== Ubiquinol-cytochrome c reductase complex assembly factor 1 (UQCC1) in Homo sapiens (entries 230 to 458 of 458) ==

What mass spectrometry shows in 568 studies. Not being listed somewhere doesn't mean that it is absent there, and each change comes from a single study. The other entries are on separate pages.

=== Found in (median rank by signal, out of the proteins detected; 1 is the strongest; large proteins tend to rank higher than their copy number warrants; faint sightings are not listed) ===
- SK-N-BE(2) cells (Homo sapiens with Human alphaherpesvirus 3); rank 3400 of 5600 (1 study)
- Ishikawa cells; rank 3300 of 5400 (2 studies, 2600 to 4000)
- liver sinusoidal endothelial cells; rank 3700 of 6800 (1 study)
- myotubes; rank 3100 of 4800 (1 study)
- induced pluripotent stem cells; rank 4000 of 7900 (10 studies, middle half 2700 to 4400)
- iPSC-derived cardiomyocytes; rank 3600 of 6300 (4 studies, 2200 to 4800)
- PL-21 cells; rank 3400 of 5700 (1 study)
- SK-N-BE(2)-C cells; rank 3100 of 4700 (1 study)
- telencephalic organoids; rank 3500 of 5900 (1 study)
- craniopharyngioma; rank 3300 of 5300 (1 study)
- SH-SY5Y cells; rank 4000 of 7500 (10 studies, middle half 3500 to 4300)
- Ramos cells; rank 3800 of 6700 (2 studies, 3700 to 3900)
- CD8+ CAR-T cells; rank 3700 of 6400 (1 study)
- PLB-985 cells; rank 3500 of 5900 (1 study)
- iPSC-derived cardiomyocyte differentiation culture; rank 3000 of 4400 (1 study)
- Capan-2 cells; rank 3200 of 4900 (1 study)
- HCT116 cells; rank 3800 of 6700 (15 studies, middle half 3200 to 4500)
- cultured cancer cells; rank 4200 of 8300 (1 study)
- A549-hACE2 cells (Homo sapiens with Severe acute respiratory syndrome coronavirus 2); rank 3800 of 6700 (1 study)
- SIG-M5 cells; rank 3600 of 5800 (1 study)
- liver spheroids; rank 3600 of 5900 (1 study)
- OV231 cells; rank 4000 of 7200 (1 study)
- Ewing sarcoma cells; rank 4000 of 7300 (1 study)
- HFFF-TERT fibroblasts (Homo sapiens with Human betaherpesvirus 5); rank 3700 of 6200 (1 study)
- UT-7 cells; rank 3600 of 5900 (1 study)
- A549 cells; rank 4000 of 7200 (17 studies, middle half 3700 to 4100)
- AMO-1 cells; rank 3400 of 5300 (1 study)
- SD-1 cells; rank 3600 of 5700 (1 study)
- OVCAR-8 cells; rank 3800 of 6300 (2 studies, 2900 to 4600)
- IMR-90 cells; rank 4100 of 7500 (1 study)
- ARPE-19 cells; rank 4300 of 8300 (1 study)
- SNU-C5 cells (Homo sapiens with Escherichia coli); rank 4600 of 9100 (1 study)
- LS180 cells; rank 5000 of 11000 (1 study)
- JeKo-1 cells; rank 3600 of 5500 (1 study)
- Kasumi-1 cells; rank 3700 of 5900 (1 study)
- T2 cells; rank 3300 of 4700 (1 study)
- KG-1 cells; rank 3800 of 6000 (1 study)
- SUM159PT cells; rank 3700 of 6000 (4 studies, 2500 to 4400)
- NCI-H1975 cells; rank 4300 of 7900 (1 study)
- A549 cells (Homo sapiens with Influenza A virus); rank 4500 of 8600 (3 studies, 2700 to 5900)
- A673 cells; rank 3800 of 5900 (2 studies, 3700 to 3800)
- CA1 region of hippocampus; rank 3600 of 5300 (1 study)
- NB4 cells; rank 3800 of 6000 (1 study)
- gastric cancer cell lines; rank 4200 of 7500 (1 study)
- HPNE cells; rank 3500 of 4900 (1 study)
- Hs 578T cells; rank 3700 of 5800 (1 study)
- thoracic aorta; rank 4100 of 6800 (1 study)
- SNU-C5 cells; rank 4400 of 8000 (1 study)
- ovarian tumor; rank 4300 of 7300 (3 studies, 3300 to 4500)
- microglia; rank 4200 of 7200 (1 study)
- MM.1S cells; rank 4000 of 6400 (4 studies, 3200 to 5000)
- iPSC-derived neural cells; rank 4500 of 8300 (1 study)
- A549 cells (Homo sapiens with Influenza B virus); rank 3700 of 5300 (1 study)
- dermal fibroblasts; rank 4400 of 7500 (2 studies, 3300 to 5400)
- peripheral blood mononuclear cells; rank 3900 of 5900 (3 studies, 3400 to 4100)
- iPSC-derived neuronal cells; rank 4400 of 7600 (1 study)
- Huh7 cells (Homo sapiens with SARS coronavirus); rank 4100 of 6500 (1 study)
- LPS141 cells; rank 4100 of 6600 (1 study)
- stem cell-derived cerebral organoids; rank 3800 of 5600 (1 study)
- MIA PaCa-2 cells; rank 4200 of 6900 (4 studies, 3000 to 4700)
- A375 cells; rank 4000 of 6100 (9 studies, middle half 3500 to 4200)
- GSC456 glioblastoma stem cells; rank 4300 of 7000 (1 study)
- OCI-AML5 cells; rank 3900 of 5900 (1 study)
- SNU-423 cells; rank 4200 of 6600 (1 study)
- PANC-1 cells; rank 4500 of 7800 (3 studies, 2600 to 4600)
- peripheral blood AML blasts; rank 3800 of 5500 (1 study)
- foreskin fibroblasts; rank 4900 of 9000 (1 study)
- osteosarcoma cells; rank 4400 of 7100 (1 study)
- A549 cells (Homo sapiens with Simian adenovirus Y25 with Severe acute respiratory syndrome coronavirus 2); rank 4200 of 6400 (1 study)
- LX-2 cells; rank 4400 of 7300 (2 studies, 4100 to 4800)
- LNCaP cells; rank 4200 of 6600 (3 studies, 3200 to 4300)
- OECM-1 cells; rank 4300 of 6700 (1 study)
- SET-2 cells; rank 4000 of 5900 (1 study)
- LP-1 cells; rank 4700 of 8100 (1 study)
- HUVEC; rank 4800 of 8500 (3 studies, 2300 to 5600)
- HaCaT cells (Homo sapiens with Human alphaherpesvirus 1); rank 4000 of 5800 (1 study)
- kidney tubular epithelial cells; rank 5000 of 9200 (1 study)
- cancer cell lines; rank 4200 of 6600 (1 study)
- intestinal organoid monolayers (Homo sapiens with microbial community); rank 4200 of 6300 (1 study)
- A549 cells (Homo sapiens with Human adenovirus C serotype 5); rank 3900 of 5600 (1 study)
- MDA-MB-468 cells; rank 4800 of 8200 (2 studies, 3900 to 5600)
- mesangial cells; rank 4400 of 6800 (1 study)
- MM6 cells; rank 4100 of 5900 (1 study)
- cultured breast cell line; rank 4400 of 6900 (1 study)
- MRC-5 cells; rank 4100 of 5900 (1 study)
- HT-1080 cells; rank 4800 of 8200 (3 studies, 2300 to 4900)
- MRC-5 cells (Homo sapiens with Simian adenovirus Y25 with Severe acute respiratory syndrome coronavirus 2); rank 4100 of 5900 (1 study)
- organotypic epidermis; rank 4400 of 6700 (1 study)
- enteroids; rank 4300 of 6300 (1 study)
- giant cell tumor of bone cells; rank 4600 of 7000 (1 study)
- hepatic stellate cells; rank 4400 of 6400 (1 study)
- T-ALL cells; rank 4800 of 7500 (1 study)
- endothelial colony forming cells; rank 5000 of 8300 (1 study)
- GP2d cells; rank 4500 of 6700 (1 study)
- embryoid bodies; rank 5400 of 9500 (1 study)
- umbilical vein endothelial cells; rank 4400 of 6500 (1 study)
- retinal pigment epithelium; rank 4700 of 7100 (1 study)
- bone marrow mesenchymal stem cells; rank 4700 of 7100 (1 study)
- DAOY cells; rank 4700 of 7000 (1 study)
- skin organoid epidermis; rank 4800 of 7100 (1 study)
- exocrine pancreas; rank 4700 of 6700 (1 study)
- kidney tubulointerstitium; rank 4700 of 6800 (1 study)
- SK-MEL-28 cells; rank 6000 of 11000 (1 study)
- fibroblasts (Homo sapiens with Human betaherpesvirus 5); rank 4700 of 6900 (1 study)
- cardiac endothelial cells; rank 5300 of 8400 (1 study)
- LS1034 cells; rank 5100 of 7900 (1 study)
- medulloblastoma; rank 5200 of 8200 (1 study)
- placenta barrier model; rank 4800 of 7000 (1 study)
- medulloblastoma tumor; rank 5300 of 8300 (1 study)
- D283 Med cells; rank 5700 of 9600 (1 study)
- aortic endothelial cells; rank 5400 of 8600 (1 study)
- iPSC-derived retinal pigment epithelium; rank 5100 of 7600 (1 study)
- cholangiocytes; rank 5100 of 7500 (1 study)
- OCI-Ly1 cells; rank 5300 of 7900 (1 study)
- iPSC-derived astrocytes (Homo sapiens with JC polyomavirus); rank 5200 of 7600 (1 study)
- 1321N1 cells; rank 6200 of 11000 (1 study)
- OPM-2 cells; rank 5400 of 8100 (1 study)
- liver endothelial cells; rank 5500 of 8400 (1 study)
- blood outgrowth endothelial cells; rank 5500 of 8300 (1 study)
- lung; rank 6000 of 9800 (2 studies, 5400 to 6600)
- lung endothelial cells; rank 5600 of 8500 (1 study)
- COR-L24 cells; rank 5700 of 8500 (1 study)
- brain endothelial cells; rank 5700 of 8500 (1 study)
- kidney endothelial cells; rank 5800 of 8500 (1 study)

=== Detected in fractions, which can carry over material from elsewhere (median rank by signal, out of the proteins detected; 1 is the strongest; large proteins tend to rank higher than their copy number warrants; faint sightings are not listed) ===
- HEK293 cells, mitochondria; rank 770 of 6900 (3 studies, 460 to 960)
- HCT116 cells, mitochondria; rank 510 of 2700 (1 study)
- HAP1 cells, mitochondria; rank 570 of 2700 (1 study)
- HEK293T cells, mitochondria; rank 780 of 2800 (2 studies, 770 to 790)
- PC-3 cells, membranes; rank 1000 of 4600 (1 study)
- neuroblastoma xenograft, plasma membrane; rank 1100 of 4300 (1 study)
- U2OS cells, mitochondrial membranes; rank 1100 of 3600 (1 study)
- metastatic melanoma tissue, extracellular vesicles; rank 1700 of 6000 (1 study)

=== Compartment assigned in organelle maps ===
- mitochondrion; NCI-H1568 cells, NCI-H1975 cells, NCI-H2009 cells, NCI-H727 cells, Flp-In 293 cells, MRC-5 cells, fibroblasts, HFFF2 cells, liver, HEK293 cells, SGBS adipocytes, THP-1 cells, iPSC-CMs, A549 cells

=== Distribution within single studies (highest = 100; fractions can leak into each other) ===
- SK-BR-3 cells 100, BT-549 cells 66, LCC2 cells 53, HCC1937 cells 41, down to HCC1954 cells 35
- HCC1419 cells 100, HCC1143 cells 43, T47D cells 39, BT-20 cells 39, down to MCF7 cells 29
- HCC2157 cells 100, MDA-MB-231 cells 88, BT-549 cells 74, MDA-MB-453 cells 67, down to MDA-MB-468 cells 38
- HL-60 cells 100, HEL92.1.7 cells 89, ME-1 cells 73, EOL-1 cells 60, down to U-937 cells 17
- SK-MEL-3 cells 100, RPMI-7951 cells 48, A375 cells 40, SH-4 cells 37, down to SK-MEL-1 cells 23
- MN-60 cells 100, TANOUE cells 89, P12-ICHIKAWA cells 77, COG-LL-356h cells 72, down to SUP-B15 cells 29
- KYSE-270 cells 100, TT cells 84, SU.86.86 cells 65, COR-L24 cells 25
- HepG2 cells 100, HuH-1 cells 94, PLC/PRF/5 cells 67, HLF cells 60, down to Hep3B cells 9
- NCI-H2030 cells 100, BLM cells 72, K562 cells 51, A431 cells 49, down to LPS141 cells 24
- SW1990 cells 100, PANC-1 cells 98, AsPC-1 cells 87, Panc 10.05 cells 22, down to HPAC cells 11
- OVSAHO cells 100, KURAMOCHI cells 61, JHOC-5 cells 44, SK-OV-3 cells 33, down to IGROV1 cells 22
- fractions of MDA-MB-231 cells: motile vesicles 100, blebbisomes 71, large extracellular vesicles 15, small extracellular vesicles 2

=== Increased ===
- 6 Gy irradiation (48 h) vs untreated, in PBRM1 knockout cells [human 1BR3-hTERT immortalized fibroblasts]: 1.7-fold (n=2)
- tubercidin vs DMSO, SARS-CoV-2 infected [human A549-ACE2 cells]: 1.5-fold (n=4)
- adipogenic differentiation (14 days) vs undifferentiated [human bone marrow-derived mesenchymal stromal cells expanded in culture]: 2.8-fold (n=5)
- cortical organoids (IDMA medium) vs undifferentiated iPSCs [10-week cortical organoids differentiated from human induced pluripotent stem cells vs human induced pluripotent stem cells (UCLiOO017-A-1 line)]: quantified only in IDMA organoid (n=3)
- cortical organoids (BrainPhys medium) vs undifferentiated iPSCs [10-week cortical organoids differentiated from human induced pluripotent stem cells vs human induced pluripotent stem cells (UCLiOO017-A-1 line)]: quantified only in BrainPhys organoid (n=3)
- covalent PIN1 inhibitor CL41 vs DMSO [cultured human cells]: 1.3-fold (n=2)
- rosiglitazone vs solvent control [adipocytes differentiated in culture from stromal vascular fraction cells of human subcutaneous adipose tissue]: 7.2-fold (n=7)
- orthochromatic stage vs polychromatophilic stage [FACS-sorted erythroid cells from in vitro differentiation of human CD34+ hematopoietic stem and progenitor cells]: 1.5-fold (n=4)
- STIL vs FOXJ1-negative epithelium [laser-microdissected epithelial cells from human fallopian tube lesions and high-grade serous carcinoma]: 1.6-fold (n=8)
- hypoxia (1% O2, 1 week) vs normoxia (21% O2) [human HEK293 wild-type cells]: 1.9-fold (n=3)
- HCMV infection (72 h) vs mock, in wild-type cells [human HFF-1 foreskin fibroblasts]: 1.5-fold (n=4)
- HCMV infection (72 h) vs mock, in ZAP knockout cells [human HFF-1 foreskin fibroblasts]: 1.6-fold (n=4)
- Torin2 (24 h) vs DMSO [human HMC3 microglial cells]: 1.8-fold (n=3)
- Inflachromene (5 days) vs untreated [proliferative early-passage human IMR90 lung fibroblasts]: 1.7-fold (n=3)
- day 7 of neuronal induction vs undifferentiated iPSCs [human iPSC-derived cells carrying doxycycline-inducible NGN2, cultured feeder-free]: 1.5-fold (n=3)
- day 60 vs day 5 of maturation, cTnC D65A mutant [human iPSC-derived cardiomyocytes]: 4.9-fold (n=3)
- day 21 of neuronal differentiation vs undifferentiated iPSCs [human KOLF2.1J iPSCs differentiated into neurons in culture]: 1.6-fold (n=5)
- day 13 of differentiation vs day 0 iPSCs [human Ff-I01 iPSCs differentiated into hepatocyte-like cells in 2D culture]: 1.6-fold (n=3)
- day 17 of differentiation vs day 0 iPSCs [human Ff-I01 iPSCs differentiated into hepatocyte-like cells in 2D culture]: 2-fold (n=2)
- day 21 of differentiation vs day 0 iPSCs [human Ff-I01 iPSCs differentiated into hepatocyte-like cells in 2D culture]: 1.6-fold (n=3)
- imatinib-resistant ImR vs parental K562, both drug-free [human K562 chronic myeloid leukemia cells and their imatinib-resistant derivative ImR]: 1.8-fold (n=4)
- differentiation day 3 (72 h) vs proliferating myoblasts (day -1) [immortalized human KM155C25 skeletal muscle satellite cells]: 1.4-fold (n=3)
- differentiation day 4 (96 h) vs proliferating myoblasts (day -1) [immortalized human KM155C25 skeletal muscle satellite cells]: 1.5-fold (n=3)
- hepatocellular carcinoma tumor vs adjacent non-tumorous liver [immune cell-depleted cell pellets (tumor, hepatocyte and stromal cells) from liver tissue of patients with hepatocellular carcinoma]: 2.2-fold (n=29)
- E14 (1 µM, 18 h) vs DMSO [human MM.1S multiple myeloma cells]: 2.2-fold (n=4)
- 100 nM crenolanib vs DMSO control [human MOLM-14 acute myeloid leukemia cells]: 1.3-fold (n=3)
- EZH2 inhibitor vs DMSO [human OCI-Ly18 diffuse large B cell lymphoma cells]: 2.1-fold (n=4)
- day 59 duct-like organoids vs day 13 pancreatic progenitors [pancreatic cells differentiated in vitro from human embryonic stem cell line HUES8]: 1.5-fold (n=3)
- palbociclib 6 days vs 2 days [human RPE1 cells arrested in G1 with palbociclib]: 1.4-fold (n=3)
- retinoic acid in 10% FBS for 6 days vs undifferentiated [human SH-SY5Y neuroblastoma cells]: 2.9-fold (n=3)
- retinoic acid then retinoic acid plus TPA in 10% FBS for 6 days vs undifferentiated [human SH-SY5Y neuroblastoma cells]: 2.3-fold (n=3)
- retinoic acid in 3% FBS for 6 days vs undifferentiated [human SH-SY5Y neuroblastoma cells]: 2.7-fold (n=3)
- retinoic acid then retinoic acid plus TPA in 3% FBS for 6 days vs undifferentiated [human SH-SY5Y neuroblastoma cells]: 1.9-fold (n=3)
- differentiation for 10 days vs undifferentiated, wild type [human SH-SY5Y neuroblastoma cells]: 1.8-fold (n=3)
- MVA infection (12 h) vs mock-infected (12 h) [PMA-differentiated human THP-1 macrophages]: 1.5-fold (n=2)
- MVA infection with cytosine arabinoside (12 h) vs mock-infected (12 h) [PMA-differentiated human THP-1 macrophages]: 1.5-fold (n=2)
- PMA-differentiated M0 macrophages vs undifferentiated THP-1 monocytes [PMA-differentiated human THP-1 macrophages vs human THP-1 cells]: 2-fold (n=3)
- temozolomide for 6 days vs untreated [human U251 glioblastoma cells under continuous temozolomide treatment]: 2.1-fold (n=5)
- temozolomide for 10 days vs untreated [human U251 glioblastoma cells under continuous temozolomide treatment]: 1.9-fold (n=5)
- H2O2 (60 min) vs untreated [chromatin fraction of human U2OS cells]: 1.5-fold (n=4)
- TA shRNA knockdown vs no knockdown, both with doxycycline for 9 days [human WaGa Merkel cell carcinoma cells]: 1.6-fold (n=3)
- etoposide-resistant WERI-ETOR vs parental WERI-RB1 [human WERI-RB1 retinoblastoma cells]: 1.8-fold (n=5)

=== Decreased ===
- TGS1 knockdown vs control shRNA [human acute myeloid leukaemia cells]: 1.7-fold (n=3)
- LPS (24 h) vs untreated [differentiated polarized monolayers of human ARPE-19 cells]: 1.4-fold (n=3)
- IMT1 (96 h) vs untreated [cultured human cancer cells]: 1.9-fold (n=5)
- development group (neonates and infants) vs children and adults [brain microvessels isolated from post-mortem human cortex]: 1.8-fold (n=10)
- day 70 vs day 0 of differentiation [human cerebral organoids derived from stem cells]: 1.3-fold (n=4)
- day 120 vs day 0 of differentiation [human cerebral organoids derived from stem cells]: 1.4-fold (n=4)
- COX6B1 knockout vs wild type [human HEK293 cells]: 2.9-fold (n=3)
- ATP5F1B knockout vs wild type [human HEK293 cells]: 2.7-fold (n=3)
- SDHA knockout vs control [human HEK293 cells]: 1.9-fold (n=3)
- HNF4A DNA-binding domain deletion vs wild type, at day 16 [immature hepatocytes (day 16 of differentiation) derived from human embryonic stem cells]: 1.9-fold (n=4)
- 25 µM mitragynine (24 h) vs DMSO vehicle [human HT-29 colorectal adenocarcinoma cells]: 1.7-fold (n=5)
- day 8 vs day 0 of neuronal differentiation [H9 human embryonic stem cells differentiating into induced neurons by NGN2 induction]: 1.3-fold (n=2)
- day 10 vs day 0 of neuronal differentiation [H9 human embryonic stem cells differentiating into induced neurons by NGN2 induction]: 1.3-fold (n=2)
- day 34 vs day 22 of differentiation [kidney organoids differentiated from human induced pluripotent stem cells]: 1.8-fold (n=3)
- LNCaP prostate cancer cells vs benign RWPE-1 cells, both in MEM [human LNCaP prostate cancer cells vs human RWPE-1 benign prostate epithelial cells]: 3.6-fold (n=3)
- FGF2 (24 h) vs control [human MCF-7 breast cancer cells]: 1.6-fold (n=3)
- TR-57 (150 nM, 48 h) vs DMSO vehicle [human MDA-MB-231 triple-negative breast cancer cells]: 1.9-fold (n=11)
- MDA-MB-231 triple-negative breast cancer cells vs non-tumorigenic MCF-10A cells [human MDA-MB-231 breast cancer cells vs human MCF-10A breast epithelial cells]: 3-fold (n=9)
- day 10 vs day 1 of differentiation, without IGF1 [primary human myotubes differentiated in culture from skeletal muscle myoblasts in serum-free medium]: 1.6-fold (n=4)
- JNJ-64619178 plus indisulam (96 h) vs DMSO [human PSN1 pancreatic cancer cells]: 1.9-fold (n=8)
- STAU1 knockdown vs control [human RD embryonal rhabdomyosarcoma cells]: 1.7-fold (n=3)
- reconditioning with whole blood vs decellularized [tissue-engineered human veins]: 2.2-fold (n=15)

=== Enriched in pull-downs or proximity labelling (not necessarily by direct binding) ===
- StcE E447D pull-down vs unenriched lysate [StcE E447D mucin pull-downs from human Capan-2 pancreatic cancer cell lysate vs human Capan-2 pancreatic cancer cell lysate]: 57-fold (n=3)
- NDUFA9 pull-down vs mitochondrial-targeted control, empty vector, DMSO [streptavidin pull-downs of mitochondrial fractions from human cultured cells expressing TurboID (BF) fusions]: 3.5-fold (n=3)
- COX4-FLAG pull-down vs untagged control [anti-FLAG pull-downs from human HEK293 cells]: quantified only in COX4-FLAG WT (n=3)
- AFG3L2-His pull-down vs cells without His-tagged bait [anti-His pull-downs from human HEK293T Flp-In T-REx cells after DSP cross-linking and digitonin lysis]: 4.3-fold (n=4)
- AFG3L2 E408Q-His pull-down vs cells without His-tagged bait [anti-His pull-downs from human HEK293T Flp-In T-REx cells after DSP cross-linking and digitonin lysis]: 2.6-fold (n=4)

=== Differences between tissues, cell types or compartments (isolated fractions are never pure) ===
- density fraction 7 (mitochondria-enriched EVs) vs fraction 4 (endo-lysosomal-enriched EVs) [extracellular vesicles isolated by density gradient from postmortem brain tissue of individuals with Alzheimer's disease]: 7-fold higher (n=8)
- density fraction 8 vs fraction 1 [extracellular vesicles isolated by density gradient from postmortem brain tissue of individuals with Alzheimer's disease]: 20-fold higher (n=5)
- membrane/organelle fraction vs cytosol, resting cells [Homo sapiens CD4+ T cells]: 4.9-fold higher (n=3)
- foreskin fibroblasts vs H9 embryonic stem cells [Homo sapiens]: 1.6-fold lower (n=3)
- foreskin fibroblasts vs HS980 embryonic stem cells [Homo sapiens]: 1.4-fold lower (n=3)
- HepG2 cells vs PH5CH hepatocytes [Homo sapiens]: 3.3-fold higher (n=3)
- KURAMOCHI vs OVSAHO cells [Homo sapiens]: 1.6-fold lower (n=6)
- KURAMOCHI vs NIHOVCAR3 cells [Homo sapiens]: 2-fold higher (n=6)
- KURAMOCHI vs CAOV3 cells [Homo sapiens]: 2.7-fold higher (n=6)
- MoVes vs small EVs [extracellular vesicles from human MDA-MB-231 breast cancer cells]: 50-fold higher (n=3)
- islets vs exocrine tissue, non-pregnant [Homo sapiens]: 1.6-fold higher (n=6)
- type II vs type I fibers, before training [Homo sapiens skeletal muscle]: 1.5-fold lower (n=12)

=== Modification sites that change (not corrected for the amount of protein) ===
- T73 and/or S77 and/or T78 phosphorylation (Q9NVA1): USP7 inhibitor (4 h) vs untreated [human retinal pigment epithelial cells]: 1.7-fold lower (n=2)
- T73 and/or S77 and/or T78 phosphorylation (Q9NVA1): okadaic acid vs untreated [human retinal pigment epithelial cells]: 1.8-fold lower (n=3)